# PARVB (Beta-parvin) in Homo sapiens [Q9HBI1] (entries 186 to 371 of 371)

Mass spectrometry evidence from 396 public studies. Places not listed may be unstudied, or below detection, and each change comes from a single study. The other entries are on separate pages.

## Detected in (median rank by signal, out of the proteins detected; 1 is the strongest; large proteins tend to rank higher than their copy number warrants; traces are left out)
coronary artery endothelial cells | #3200 of 4800 (1 study)
LM3 cells | #3400 of 5300 (1 study)
A549 cells (Homo sapiens with Human adenovirus C serotype 5) | #3500 of 5600 (1 study)
melanoma | #4000 of 7400 (2 studies, 3300 to 4800)
22Rv1 cells | #3700 of 6100 (2 studies, 2500 to 4800)
MOLM-13 cells | #3800 of 6600 (2 studies, 1400 to 6300)
LP-1 cells | #4300 of 8100 (1 study)
right atrium | #3400 of 5200 (1 study)
peripheral blood AML blasts | #3600 of 5500 (1 study)
liver metastasis | #4000 of 7000 (1 study)
MCF10A cells | #4100 of 7400 (3 studies, 2500 to 4800)
GSC456 glioblastoma stem cells | #4000 of 7000 (1 study)
NCI-H2030 cells | #3900 of 6500 (2 studies, 3400 to 4400)
AMO-1 cells | #3500 of 5300 (1 study)
A549-ACE2 cells | #3700 of 5700 (3 studies, 2800 to 4000)
LS180 cells | #5100 of 11000 (1 study)
HMC3 cells | #4400 of 8200 (1 study)
MIA PaCa-2 cells | #3900 of 6100 (3 studies, 3600 to 4000)
IMR-90 cells | #4300 of 7500 (1 study)
MelJuSo cells | #4000 of 6700 (1 study)
GP2d cells | #3900 of 6200 (1 study)
HFFF-TERT fibroblasts (Homo sapiens with Vaccinia virus) | #4200 of 6900 (2 studies, 3800 to 4500)
OPM-2 cells | #4500 of 8100 (1 study)
LX-2 cells | #4300 of 7300 (2 studies, 4200 to 4300)
KM12 cells | #4100 of 6700 (1 study)
KG-1 cells | #3900 of 6000 (1 study)
A549-ACE2 cells (Homo sapiens with Severe acute respiratory syndrome coronavirus 2) | #3800 of 5700 (3 studies, 2900 to 4100)
mesangial cells | #4200 of 6800 (1 study)
A2780 cells | #4400 of 7600 (2 studies, 3900 to 4900)
WM239A cells | #4300 of 7200 (1 study)
JJN-3 cells | #4700 of 8400 (1 study)
HFFF-TERT fibroblasts | #4200 of 6900 (2 studies, 3800 to 4700)
T24 cells | #4500 of 7700 (2 studies, 3400 to 5600)
Hep3B2.1-7 cells | #4200 of 6600 (1 study)
renal proximal tubular epithelial cells (Homo sapiens with BK polyomavirus) | #4500 of 7500 (1 study)
H460 cells | #4200 of 6500 (1 study)
giant cell tumor of bone cells | #4400 of 7000 (1 study)
A549 cells (Homo sapiens with Simian adenovirus Y25 with Severe acute respiratory syndrome coronavirus 2) | #4100 of 6400 (1 study)
synovial membrane | #4400 of 7000 (1 study)
SK-MEL-28 cells | #5400 of 11000 (1 study)
Calu-3 cells (Homo sapiens with Severe acute respiratory syndrome coronavirus 2) | #4500 of 7400 (1 study)
NCI-H929 cells | #4800 of 8500 (1 study)
renal proximal tubular epithelial cells | #4600 of 7500 (1 study)
A375 cells | #4500 of 7400 (6 studies, 3000 to 5300)
ovarian tumor | #5000 of 8900 (1 study)
mobilized peripheral blood CD34+ cells | #4800 of 8300 (1 study)
urothelial cells | #4600 of 7500 (1 study)
MDA-MB-468 cells | #5600 of 11000 (1 study)
Mast97 cells | #5000 of 8700 (1 study)
embryonic stem cells | #4900 of 8100 (2 studies, 4800 to 4900)
urothelial cells (Homo sapiens with BK polyomavirus) | #4700 of 7500 (1 study)
induced pluripotent stem cells | #4800 of 7700 (3 studies, 4000 to 6200)
SW1463 cells | #5100 of 8600 (1 study)
AsPC-1 cells | #4500 of 6700 (1 study)
SK-N-BE(2) cells | #4800 of 7600 (1 study)
iPSC-derived endothelial cells | #4500 of 6700 (1 study)
Huh7 cells | #5000 of 8200 (3 studies, 3100 to 7500)
SK-MEL-2 cells | #4900 of 8000 (1 study)
fibroblasts (Homo sapiens with human cytomegalovirus) | #4500 of 6600 (1 study)
U2OS cells | #5200 of 8700 (3 studies, 4700 to 5600)
HFFF-TERT fibroblasts (Homo sapiens with Human betaherpesvirus 5) | #4900 of 7800 (1 study)
A431 cells | #4900 of 7900 (1 study)
HCT116 cells | #5400 of 9000 (3 studies, 5200 to 6700)
articular chondrocytes | #4900 of 7200 (1 study)
A549 cells (Homo sapiens with Influenza A virus) | #5400 of 8800 (2 studies, 4600 to 6100)
cultured cancer cells | #5200 of 8300 (1 study)
MCF-7 cells | #5200 of 8000 (3 studies, 5200 to 5500)
BLM cells | #5100 of 7700 (1 study)
HMy2.C1R cells | #5100 of 7700 (1 study)
embryoid bodies | #5700 of 9500 (1 study)
leukemic stem/progenitor cells | #5200 of 7800 (1 study)
medulloblastoma | #5300 of 7700 (2 studies, 5000 to 5600)
HepG2 cells | #5700 of 8900 (2 studies, 5100 to 6400)
D283 Med cells | #6000 of 9600 (1 study)
medulloblastoma tumor | #5700 of 8300 (1 study)
NALM-6 cells | #5700 of 8100 (1 study)
iPSC-derived cardiomyocytes | #5900 of 8800 (2 studies, 4300 to 7600)

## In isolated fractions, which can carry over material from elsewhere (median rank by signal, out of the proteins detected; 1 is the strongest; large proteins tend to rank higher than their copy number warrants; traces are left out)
platelets, extracellular vesicles | #54 of 570 (2 studies, 34 to 73)
platelets, secretome | #120 of 1900 (1 study)
hemodialysis filter membrane eluate, eluate | #97 of 1000 (1 study)
MDA-MB-231 cells, exosomes | #100 of 530 (1 study)
blood plasma, extracellular vesicles | #160 of 930 (9 studies, middle half 130 to 170)
leukocyte- and platelet-rich fibrin, culture medium | #220 of 900 (1 study)
C91/PL cells, virions (Homo sapiens with Human T-lymphotropic virus 1) | #340 of 2100 (1 study)
blood plasma, depleted of abundant proteins | #410 of 2200 (5 studies, 110 to 520)
K562 cells, extracellular vesicles | #320 of 1200 (1 study)
MOLM-14 cells, extracellular vesicles | #610 of 2800 (1 study)

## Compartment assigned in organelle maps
cytosol | NCI-H1568 cells, NCI-H1975 cells, SGBS preadipocytes
cytosol, including cytoskeleton | HCC827 cells, MCF7 cells

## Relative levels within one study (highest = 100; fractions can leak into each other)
thyroid cancer cells 100, kidney cancer cell lines 59, central nervous system cancer cell lines 57, soft tissue cancer cell lines 53, down to urinary tract cancer cells 15
HCC1569 cells 100, LCC2 cells 87, BT-549 cells 81, HCC1937 cells 63, down to HCC70 cells 28
HCC38 cells 100, HCC1143 cells 91, SUM149PT cells 57, BT-20 cells 43, down to CAL-51 cells 24
RKO cells 100, induced pluripotent stem cells 40, HT-29 cells 19
foreskin fibroblasts 100, embryonic stem cells 54, embryoid bodies 52
foreskin fibroblasts 100, embryonic stem cells 50, embryoid bodies 41
SET-2 cells 100, HEL92.1.7 cells 81, SD-1 cells 51, UT-7 cells 38, down to MV4-11 cells 1
RPMI-7951 cells 100, SK-MEL-1 cells 85, SH-4 cells 63, G-361 cells 57, down to A375 cells 40
COG-LL-356h cells 100, CCRF-SB cells 74, HAL-01 cells 41, 697 cells 37, down to MHH-CALL-4 cells 4
SNU-387 cells 100, HuH-1 cells 93, Hep3B cells 86, HuH-6 cells 82, down to HepG2 cells 21
SK-MEL-147 cells 100, NCI-H2030 cells 44, K562 cells 37, SK-MEL-2 cells 34, down to MCF7 cells 13
PANC-1 cells 100, MIA PaCa-2 cells 71, SW1990 cells 67, AsPC-1 cells 47, down to HPAC cells 27
PH5CH-LTm cells 100, SNU-387 cells 80, HuH-1 cells 74, Hep3B cells 69, down to HepG2 cells 17
bone marrow reticulocytes 100, reticulocytes 28
MOLM-16 cells 100, K562 cells 68, NOMO-1 cells 28

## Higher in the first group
22Rv1 prostate cancer cells vs benign RWPE-1 cells, both in MEM [human 22Rv1 prostate cancer cells vs human RWPE-1 benign prostate epithelial cells]: quantified only in 22Rv1 (n=3)
dBET6-resistant vs parental [human A1847 ovarian cancer cells]: 2-fold (n=4)
thalidomide-degrader-resistant vs parental [human A1847 ovarian cancer cells]: 1.9-fold (n=4)
doxycycline-induced EWSR1-FLI1 knockdown vs untreated [human A673 Ewing sarcoma cells with doxycycline-inducible EWSR1-FLI1 shRNA]: 2-fold (n=3)
EBV infection (2 days) vs uninfected [primary B cells isolated from human peripheral blood and cultured]: 1.7-fold (n=3)
EBV infection (4 days) vs uninfected [primary B cells isolated from human peripheral blood and cultured]: 2.7-fold (n=3)
EBV infection (7 days) vs uninfected [primary B cells isolated from human peripheral blood and cultured]: 2.7-fold (n=3)
EBV infection (14 days) vs uninfected [primary B cells isolated from human peripheral blood and cultured]: 2.6-fold (n=3)
EBV infection (28 days) vs uninfected [primary B cells isolated from human peripheral blood and cultured]: 2.4-fold (n=3)
activated platelet-rich plasma vs platelet-poor plasma [blood plasma fractions of elderly patients after depletion of abundant proteins]: 95-fold (n=32)
bone marrow (immature) reticulocytes vs circulating reticulocytes [human bone marrow reticulocytes vs human circulating reticulocytes isolated from peripheral blood]: 3.3-fold (n=4)
hESC-macrophage engraftment vs no macrophages, day 3 [engineered cardiac microtissues from human embryonic stem cell-derived cardiomyocytes and fibroblasts]: 2.6-fold (n=7)
subarachnoid hemorrhage vs control [cerebrospinal fluid from human patients]: 2.6-fold (n=4)
IFNα2a vs untreated, in USP18 knockout [human HAP1 cells]: 1.7-fold (n=3)
aneurysm tissue without thrombus vs control aorta [infrarenal abdominal aorta tissue from human adults]: 14-fold (n=5)
iPSC-derived endothelial cells (day 21) vs undifferentiated iPSCs [human iPSC-derived endothelial cells vs human induced pluripotent stem cells]: 3.7-fold (n=3)
imatinib-resistant ImR vs parental K562, both drug-free [human K562 chronic myeloid leukemia cells and their imatinib-resistant derivative ImR]: 1.5-fold (n=4)
LNCaP prostate cancer cells vs benign RWPE-1 cells, both in MEM [human LNCaP prostate cancer cells vs human RWPE-1 benign prostate epithelial cells]: quantified only in LNCaP (n=3)
TGF-β1 vs untreated [human LX-2 hepatic stellate cell line lysates]: 1.6-fold (n=6)
IGF1 supplementation vs none, day 8 of differentiation [primary human myotubes differentiated in culture from skeletal muscle myoblasts in serum-free medium]: 1.6-fold (n=4)
EZH2 inhibitor vs DMSO [human OCI-Ly18 diffuse large B cell lymphoma cells]: quantified only in EZH2 inhibitor (n=4)
PC3 prostate cancer cells vs benign RWPE-1 cells, both in MEM [human PC3 prostate cancer cells vs human RWPE-1 benign prostate epithelial cells]: quantified only in PC3 (n=3)
500 nM decitabine vs untreated [human SKOV3-IP1 ovarian cancer cells]: 3-fold (n=3)
PMA-differentiated M0 macrophages vs undifferentiated THP-1 monocytes [PMA-differentiated human THP-1 macrophages vs human THP-1 cells]: quantified only in M0 (n=3)
reconditioning with whole blood vs decellularized [tissue-engineered human veins]: 4.4-fold (n=15)

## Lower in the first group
adrenocortical tumour vs normal adrenal tissue [adrenal gland tissue from children]: 2-fold (n=32)
7 days storage vs immediate processing, citrate tube [large extracellular vesicles isolated from blood plasma of healthy adults]: 2.9-fold (n=3)
triple-negative breast tumor vs matched adjacent non-tumor tissue [surgically resected breast tissue from patients with triple-negative breast cancer]: 1.9-fold (n=9)
embryoid bodies vs iPSCs [embryoid bodies differentiated from human hi12 iPSCs vs human hi12 induced pluripotent stem cells]: 2-fold (n=3)
auxin-induced UPF1 depletion (24 h) vs DMSO [human HCT116 cells with auxin-inducible degron-tagged UPF1]: 1.5-fold (n=4)
hypoxia (1% O2, 1 week) vs normoxia (21% O2) [human HEK293 wild-type cells]: 1.6-fold (n=3)
chronic heat stress 39 °C for 1 day vs 37 °C, wild type [human HEK293T cells]: 1.8-fold (n=3)
PHD2 and GSTP1 double knockout vs control [human HT29 colorectal cancer cells]: 1.7-fold (n=3)
MERS-CoV infection (24 h) vs mock [human Huh7 hepatoma cells]: 1.4-fold (n=3)
day 2 vs day 0 of neuronal differentiation [H9 human embryonic stem cells differentiating into induced neurons by NGN2 induction]: 1.8-fold (n=2)
day 4 vs day 0 of neuronal differentiation [H9 human embryonic stem cells differentiating into induced neurons by NGN2 induction]: 4.3-fold (n=2)
day 6 vs day 0 of neuronal differentiation [H9 human embryonic stem cells differentiating into induced neurons by NGN2 induction]: 5.8-fold (n=2)
day 8 vs day 0 of neuronal differentiation [H9 human embryonic stem cells differentiating into induced neurons by NGN2 induction]: 3.9-fold (n=2); this study has 2 more such comparisons
day 17 of differentiation vs day 0 [human induced pluripotent stem cells differentiated into keratinocytes in culture]: quantified only in Day 0 (n=5)
day 3 of neuronal differentiation vs undifferentiated iPSCs [human KOLF2.1J iPSCs differentiated into neurons in culture]: 4.6-fold (n=5)
day 7 of differentiation vs day 0 iPSCs [human Ff-I01 iPSCs differentiated into hepatocyte-like cells in 2D culture]: 2.1-fold (n=3)
day 9 of differentiation vs day 0 iPSCs [human Ff-I01 iPSCs differentiated into hepatocyte-like cells in 2D culture]: 1.6-fold (n=3)
chronic BRAF-inhibitor resistant vs parental, both DMSO-treated [human K029A melanoma cells]: 3.3-fold (n=3)
compound T (48 h) vs DMSO [human LNCaP cells]: 1.9-fold (n=3)
long-term estrogen-deprived (LTED) vs parental, both serum-starved and unstimulated [human MCF7 breast cancer cells]: 1.9-fold (n=3)
tamoxifen-resistant (TAMR) vs parental, both serum-starved and unstimulated [human MCF7 breast cancer cells]: 2.6-fold (n=3)
tamoxifen-resistant (TAMR) cells with 4-hydroxytamoxifen vs parental cells in normal medium [human MCF7 breast cancer cells]: 1.7-fold (n=3)
long-term estrogen deprivation vs parental regular medium [human MCF7 breast cancer cells]: 1.5-fold (n=3)
JPH203 vs untreated [human MIA PaCa-2 pancreatic cancer cells]: 1.4-fold (n=3)
IFN-γ (48 h) vs no IFN-γ, both with PTP4A1 siRNA [human NCI-H1944 lung adenocarcinoma cells]: 1.4-fold (n=3)
doxycycline-induced CDS2 knockout vs DMSO vehicle [human OMM2.5 uveal melanoma cells expressing Cas9 with a doxycycline-inducible CDS2 sgRNA]: 1.5-fold (n=3)
day 3 vs day 0 of neuronal induction, 2D culture [human ReNcell neural stem cells differentiated into neurons]: 1.9-fold (n=2)
day 8 vs day 0 of neuronal induction, 2D culture [human ReNcell neural stem cells differentiated into neurons]: 1.8-fold (n=2)
day 18 vs day 0 of neuronal induction, 2D culture [human ReNcell neural stem cells differentiated into neurons]: 1.4-fold (n=2)
day 3 vs day 0 of neuronal induction, 3D culture [human ReNcell neural stem cells differentiated into neurons]: 1.6-fold (n=2)
day 18 vs day 0 of neuronal induction, 3D culture [human ReNcell neural stem cells differentiated into neurons]: 1.6-fold (n=2)
HFrEF with right ventricular dysfunction vs non-failing donor hearts [right ventricular myocardium of human hearts]: 1.5-fold (n=10)
10 µM TBBPA vs DMSO (8 days) [in vitro differentiated human SGBS adipocytes]: 1.6-fold (n=4)
differentiated vs undifferentiated, wild type [human SH-SY5Y neuroblastoma cells]: 2.2-fold (n=3)
MZ1-resistant vs parental [human SUM159 breast cancer cells]: 1.5-fold (n=4)
MVA infection (12 h) vs mock-infected (12 h) [PMA-differentiated human THP-1 macrophages]: 1.4-fold (n=2)
MVA infection with cytosine arabinoside (12 h) vs mock-infected (12 h) [PMA-differentiated human THP-1 macrophages]: 1.3-fold (n=2)
2% DMSO vs N2B27 medium without DMSO [human naive pluripotent stem cells differentiated in 2D culture toward trophectoderm]: 2-fold

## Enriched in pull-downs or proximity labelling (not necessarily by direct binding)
APEX2-ILK induced vs not induced [streptavidin pull-downs of BN2-labeled proteins from human cells with doxycycline-inducible APEX2-ILK]: 11-fold (n=3)
PXN full-length pull-down vs eDHFR control [Virotrap particle anti-FLAG pull-downs from human HEK293T cells]: quantified only in PXN full-length (n=3)
PXN N-terminal proteoform pull-down vs eDHFR control [Virotrap particle anti-FLAG pull-downs from human HEK293T cells]: quantified only in PXN proteoform (n=3)
nucleosome pull-down vs empty beads [streptavidin-bead pull-downs from human HEK293T cell lysate]: quantified only in nucleosome (n=3)

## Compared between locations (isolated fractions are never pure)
late vs early endosomes, infected without amphotericin B [Homo sapiens A549 cells]: 1.8-fold lower (n=3)
nucleus vs cytosol, resting cells [Homo sapiens CD4+ T cells]: 4.6-fold lower (n=3)
membrane/organelle fraction vs cytosol, resting cells [Homo sapiens CD4+ T cells]: 2.8-fold lower (n=3)
isolated cerebral vessels vs bulk cortical tissue [cortical brain tissue of healthy adult humans]: 12-fold higher (n=4)
foreskin fibroblasts vs H9 embryonic stem cells [Homo sapiens]: 1.8-fold higher (n=3)
foreskin fibroblasts vs HS980 embryonic stem cells [Homo sapiens]: 2-fold higher (n=3)
immortalized HCMEC/D3 cells vs primary HBMVEC [Homo sapiens]: 1.8-fold lower (n=3)
HepG2 cells vs PH5CH hepatocytes [Homo sapiens]: 2.2-fold lower (n=3)
RKO cells vs iPSCs [Homo sapiens]: 2.5-fold higher (n=3)

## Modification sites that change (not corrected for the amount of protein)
S39 phosphorylation (Q9HBI1): SCF (8 min) vs untreated [human skin-derived mast cells cultured from skin]: 6.8-fold higher (n=3)
S54 phosphorylation (Q9HBI1): SCF (30 min) vs untreated [human skin-derived mast cells cultured from skin]: quantified only in SCF 30 min (n=3)
S54 phosphorylation (Q9HBI1): SCF (30 min) vs untreated [human skin-derived mast cells cultured from foreskin tissue]: quantified only in SCF 30 min (n=3)
S7 phosphorylation (Q9HBI1): z-VAD-FMK added to carfilzomib vs carfilzomib alone [human MM.1S multiple myeloma cells]: 3.8-fold lower (n=3)
T28 phosphorylation (Q9HBI1): Prostetin (250 nM, 1 h) vs DMSO, both stimulated with bFGF [human D425 medulloblastoma cells]: 2.6-fold lower (n=3)
Y116 phosphotyrosine (Q9HBI1): CRP-XL (10 µg/ml, 5 min) vs resting [washed blood platelets from healthy adult volunteers]: 1.5-fold lower (n=5)